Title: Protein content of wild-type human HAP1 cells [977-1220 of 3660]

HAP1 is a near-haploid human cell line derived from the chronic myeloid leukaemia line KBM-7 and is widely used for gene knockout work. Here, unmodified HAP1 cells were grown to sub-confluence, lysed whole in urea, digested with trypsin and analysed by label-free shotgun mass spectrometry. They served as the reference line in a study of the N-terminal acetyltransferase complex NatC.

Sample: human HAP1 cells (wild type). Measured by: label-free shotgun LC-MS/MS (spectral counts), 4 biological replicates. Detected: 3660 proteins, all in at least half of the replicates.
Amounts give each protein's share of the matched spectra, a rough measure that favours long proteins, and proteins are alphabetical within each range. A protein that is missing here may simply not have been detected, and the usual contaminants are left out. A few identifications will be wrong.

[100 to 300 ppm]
ACBD3, Golgi resident protein GCP60
ACOX1, Peroxisomal acyl-coenzyme A oxidase 1
ACSL4, Long-chain-fatty-acid--CoA ligase 4
ACTR1A, Alpha-centractin
ADK, Adenosine kinase
ADSS2, Adenylosuccinate synthetase isozyme 2
ALDH7A1, Alpha-aminoadipic semialdehyde dehydrogenase
ANK2, Ankyrin-2
ANXA1, Annexin A1
AP2M1, AP-2 complex subunit mu
APOO, MICOS complex subunit MIC26
ARF4, ADP-ribosylation factor 4
ARPC2, Actin-related protein 2/3 complex subunit 2
ATP13A1, Endoplasmic reticulum transmembrane helix translocase
BAG2, BAG family molecular chaperone regulator 2
BCAT1, Branched-chain-amino-acid aminotransferase, cytosolic
CBX1, Chromobox protein homolog 1
CDKN2AIP, CDKN2A-interacting protein
CKMT1A/CKMT2, Creatine kinase U-type, mitochondrial
CLNS1A, Methylosome subunit pICln
CNOT1, CCR4-NOT transcription complex subunit 1
CNP, 2',3'-cyclic-nucleotide 3'-phosphodiesterase
COPZ1, Coatomer subunit zeta-1
CPOX, Oxygen-dependent coproporphyrinogen-III oxidase, mitochondrial
CPSF6, Cleavage and polyadenylation specificity factor subunit 6
CPSF7, Cleavage and polyadenylation specificity factor subunit 7
CSNK2A1/CSNK2A3, Casein kinase II subunit alpha
DAZAP1, DAZ-associated protein 1
DCTN1, Dynactin subunit 1
DCXR, L-xylulose reductase
DDX19A/DDX19B, ATP-dependent RNA helicase DDX19A
DDX20, Probable ATP-dependent RNA helicase DDX20
DHCR24, Delta(24)-sterol reductase
DIS3, Exosome complex exonuclease RRP44
DNAJC7, DnaJ homolog subfamily C member 7
DOCK7, Dedicator of cytokinesis protein 7
DUT, Deoxyuridine 5'-triphosphate nucleotidohydrolase, mitochondrial
DYNC1I2, Cytoplasmic dynein 1 intermediate chain 2
DYNLL1, Dynein light chain 1, cytoplasmic
EBNA1BP2, Probable rRNA-processing protein EBP2
EEA1, Early endosome antigen 1
EIF1, Eukaryotic translation initiation factor 1
EIF1AY/EIF1AX, Eukaryotic translation initiation factor 1A, Y-chromosomal
EIF3K, Eukaryotic translation initiation factor 3 subunit K
EMC2, ER membrane protein complex subunit 2
EMD, Emerin
ENAH/EVL, Protein enabled homolog
EPHX1, Epoxide hydrolase 1
ERO1B/ERO1A, ERO1-like protein beta
ERP44, Endoplasmic reticulum resident protein 44
FABP5P3/FABP5, Putative fatty acid-binding protein 5-like protein 3
FEN1, Flap endonuclease 1
FKBP3, Peptidyl-prolyl cis-trans isomerase FKBP3
FKBP9/FKBP9P1, Peptidyl-prolyl cis-trans isomerase FKBP9
FLOT2, Flotillin-2
FUBP3, Far upstream element-binding protein 3
GALNT2/GALNT4, Polypeptide N-acetylgalactosaminyltransferase 2
GBF1, Golgi-specific brefeldin A-resistance guanine nucleotide exchange factor 1
GIGYF2, GRB10-interacting GYF protein 2
GLO1, Lactoylglutathione lyase
GNAL/GNAS, Guanine nucleotide-binding protein G(olf) subunit alpha
GNAT3/GNAI3/GNAO1/…, Guanine nucleotide-binding protein G(t) subunit alpha-3
GNB2, Guanine nucleotide-binding protein G(I)/G(S)/G(T) subunit beta-2
GNL2, Nucleolar GTP-binding protein 2
GRWD1, Glutamate-rich WD repeat-containing protein 1
GSTO1, Glutathione S-transferase omega-1
GTF3C3, General transcription factor 3C polypeptide 3
H1-10, Histone H1.10
H2AX/H2AC1, Histone H2AX
HARS1, Histidine--tRNA ligase, cytoplasmic
HCCS, Holocytochrome c-type synthase
HDGFL2, Hepatoma-derived growth factor-related protein 2
HIBCH, 3-hydroxyisobutyryl-CoA hydrolase, mitochondrial
HLA-B/HLA-E, HLA class I histocompatibility antigen, B alpha chain
HM13, Signal peptide peptidase
HSD17B11, Estradiol 17-beta-dehydrogenase 11
HSD17B12, Very-long-chain 3-oxoacyl-CoA reductase
HSDL2, Hydroxysteroid dehydrogenase-like protein 2
HSPA4L, Heat shock 70 kDa protein 4L
HTATSF1, 17S U2 SnRNP complex component HTATSF1
IGF2R, Cation-independent mannose-6-phosphate receptor
INTS2, Integrator complex subunit 2
KPNA4, Importin subunit alpha-3
LGALS3BP, Galectin-3-binding protein
LPCAT1, Lysophosphatidylcholine acyltransferase 1
LRRC47, Leucine-rich repeat-containing protein 47
LSS, Lanosterol synthase
LUC7L, Putative RNA-binding protein Luc7-like 1
MAP1S, Microtubule-associated protein 1S
MARCKSL1, MARCKS-related protein
MARS2, Methionine--tRNA ligase, mitochondrial
MCCC2, Methylcrotonoyl-CoA carboxylase beta chain, mitochondrial
MCMBP, Mini-chromosome maintenance complex-binding protein
MESD, LRP chaperone MESD
MIA3, Transport and Golgi organization protein 1 homolog
MLEC, Malectin
MOGS, Mannosyl-oligosaccharide glucosidase
MPHOSPH10, U3 small nucleolar ribonucleoprotein protein MPP10
MRPL1, Large ribosomal subunit protein uL1m
MRPL46, Large ribosomal subunit protein mL46
MRPS30, Large ribosomal subunit protein mL65
MRPS31, Small ribosomal subunit protein mS31
MT-CO2, Cytochrome c oxidase subunit 2
MTOR, Serine/threonine-protein kinase mTOR
MTPN, Myotrophin
MTX2, Metaxin-2
MYL12B/MYL9, Myosin regulatory light chain 12B
MYL6, Myosin light polypeptide 6
MYO1B/MYO1H, Unconventional myosin-Ib
NDUFA10, NADH dehydrogenase [ubiquinone] 1 alpha subcomplex subunit 10, mitochondrial
NDUFA8, NADH dehydrogenase [ubiquinone] 1 alpha subcomplex subunit 8
NDUFV1, NADH dehydrogenase [ubiquinone] flavoprotein 1, mitochondrial
NLN, Neurolysin, mitochondrial
NOL10, Nucleolar protein 10
NPLOC4, Nuclear protein localization protein 4 homolog
NRDC, Nardilysin
NUP62, Nuclear pore glycoprotein p62
NVL, Nuclear valosin-containing protein-like
P3H1, Prolyl 3-hydroxylase 1
PAF1, RNA polymerase II-associated factor 1 homolog
PAFAH1B2, Platelet-activating factor acetylhydrolase IB subunit alpha2
PCMT1, Protein-L-isoaspartate(D-aspartate) O-methyltransferase
PDCL3, Phosducin-like protein 3
PDS5B, Sister chromatid cohesion protein PDS5 homolog B
PEX14, Peroxisomal membrane protein PEX14
PFKL, ATP-dependent 6-phosphofructokinase, liver type
PGM1, Phosphoglucomutase-1
PMVK, Phosphomevalonate kinase
POGZ, Pogo transposable element with ZNF domain
POLDIP3, Polymerase delta-interacting protein 3
POLR2C, DNA-directed RNA polymerase II subunit RPB3
POLR2E, DNA-directed RNA polymerases I, II, and III subunit RPABC1
POU5F1/POU5F1B, POU domain, class 5, transcription factor 1
PPA2, Inorganic pyrophosphatase 2, mitochondrial
PPIF, Peptidyl-prolyl cis-trans isomerase F, mitochondrial
PPP1R8, Nuclear inhibitor of protein phosphatase 1
PPP4R3A, Serine/threonine-protein phosphatase 4 regulatory subunit 3A
PRDX5, Peroxiredoxin-5, mitochondrial
PRKAR2A, cAMP-dependent protein kinase type II-alpha regulatory subunit
PRRC2C, Protein PRRC2C
PSMA3, Proteasome subunit alpha type-3
PSMB3, Proteasome subunit beta type-3
PSMB7, Proteasome subunit beta type-7
PSMD4, 26S proteasome non-ATPase regulatory subunit 4
PTBP3, Polypyrimidine tract-binding protein 3
PTGES3, Prostaglandin E synthase 3
PTPN1, Tyrosine-protein phosphatase non-receptor type 1
PWP1, Periodic tryptophan protein 1 homolog
PWP2, Periodic tryptophan protein 2 homolog
PYCR2, Pyrroline-5-carboxylate reductase 2
RAB14, Ras-related protein Rab-14
RAB1C/RAB1B, Putative Ras-related protein Rab-1C
RAB5C, Ras-related protein Rab-5C
RACGAP1, Rac GTPase-activating protein 1
RALY, RNA-binding protein Raly
RB1, Retinoblastoma-associated protein
RBM28, RNA-binding protein 28
RFC1, Replication factor C subunit 1
RHOQ/CDC42/RHOJ, Rho-related GTP-binding protein RhoQ
RPA1, Replication protein A 70 kDa DNA-binding subunit
RPA2, Replication protein A 32 kDa subunit
RPL19, Large ribosomal subunit protein eL19
RPL23A, Large ribosomal subunit protein uL23
RPL26, Large ribosomal subunit protein uL24
RPL27, Large ribosomal subunit protein eL27
RPL30, Large ribosomal subunit protein eL30
RPRD2, Regulation of nuclear pre-mRNA domain-containing protein 2
RPS13, Small ribosomal subunit protein uS15
RPS15A, Small ribosomal subunit protein uS8
RPS16, Small ribosomal subunit protein uS9
RPS17, Small ribosomal subunit protein eS17
RPS19, Small ribosomal subunit protein eS19
RPS6, Small ribosomal subunit protein eS6
RRP1, Ribosomal RNA processing protein 1 homolog A
RSF1, Remodeling and spacing factor 1
RTN4, Reticulon-4
SAMM50, Sorting and assembly machinery component 50 homolog
SART3, Spliceosome associated factor 3, U4/U6 recycling protein
SCAF4, SR-related and CTD-associated factor 4
SDF2L1, Stromal cell-derived factor 2-like protein 1
SEC13, Protein SEC13 homolog
SEC24C, Protein transport protein Sec24C
SEC63, Translocation protein SEC63 homolog
SEH1L, Nucleoporin SEH1
SERPINI2/SERPINB9, Serpin I2
SF3A2, Splicing factor 3A subunit 2
SF3B5, Splicing factor 3B subunit 5
SHOC2, Leucine-rich repeat protein SHOC-2
SIN3A, Paired amphipathic helix protein Sin3a
SLC1A5, Neutral amino acid transporter B(0)
SLC25A12, Electrogenic aspartate/glutamate antiporter SLC25A12, mitochondrial
SLC25A18/SLC25A22, Mitochondrial glutamate carrier 2
SLC29A1, Equilibrative nucleoside transporter 1
SNRPB/SNRPN, Small nuclear ribonucleoprotein-associated proteins B and B'
SNRPB2, U2 small nuclear ribonucleoprotein B''
SNRPE, Small nuclear ribonucleoprotein E
SOD1, Superoxide dismutase [Cu-Zn]
SOX1/SOX14/SOX3/…, Transcription factor SOX-1
SPART, Spartin
SPCS2, Signal peptidase complex subunit 2
SRP72, Signal recognition particle subunit SRP72
SRSF3, Serine/arginine-rich splicing factor 3
SRSF7, Serine/arginine-rich splicing factor 7
SRSF9, Serine/arginine-rich splicing factor 9
SSR4, Translocon-associated protein subunit delta
ST13/ST13P4/ST13P5, Hsc70-interacting protein
STK25/STK26, Serine/threonine-protein kinase 25
STT3A, Dolichyl-diphosphooligosaccharide--protein glycosyltransferase subunit STT3A
TAMM41, Phosphatidate cytidylyltransferase, mitochondrial
TARS2, Threonine--tRNA ligase, mitochondrial
TBCB, Tubulin-folding cofactor B
TECR, Very-long-chain enoyl-CoA reductase
THOC3, THO complex subunit 3
THOC5, THO complex subunit 5
TIAL1, Nucleolysin TIAR
TIMM50, Mitochondrial import inner membrane translocase subunit TIM50
TLN2, Talin-2
TMOD1/TMOD3, Tropomodulin-1
TNNC2/CALM1/CALM2/…, Troponin C, skeletal muscle
TPM4, Tropomyosin alpha-4 chain
TPT1, Translationally-controlled tumor protein
TSN, Translin
TXN, Thioredoxin
TXNL1, Thioredoxin-like protein 1
TYMS, Thymidylate synthase
U2AF1/U2AF1L4, Splicing factor U2AF 35 kDa subunit
UBE2A, Ubiquitin-conjugating enzyme E2 A
UBE2I, SUMO-conjugating enzyme UBC9
UBE2N/UBE2NL, Ubiquitin-conjugating enzyme E2 N
UBQLN1, Ubiquilin-1
UCHL5, Ubiquitin carboxyl-terminal hydrolase isozyme L5
UFL1, E3 UFM1-protein ligase 1
UGDH, UDP-glucose 6-dehydrogenase
UQCRFS1P1/UQCRFS1, Putative cytochrome b-c1 complex subunit Rieske-like protein 1
UROD, Uroporphyrinogen decarboxylase
USP3, Ubiquitin carboxyl-terminal hydrolase 3
UTP14C/UTP14A, U3 small nucleolar RNA-associated protein 14 homolog C
VAPA, Vesicle-associated membrane protein-associated protein A
VRK1, Serine/threonine-protein kinase VRK1
WBP11, WW domain-binding protein 11
WDR5/WDR5B, WD repeat-containing protein 5
WDR77, Methylosome protein WDR77
XPO4, Exportin-4
YTHDC1, YTH domain-containing protein 1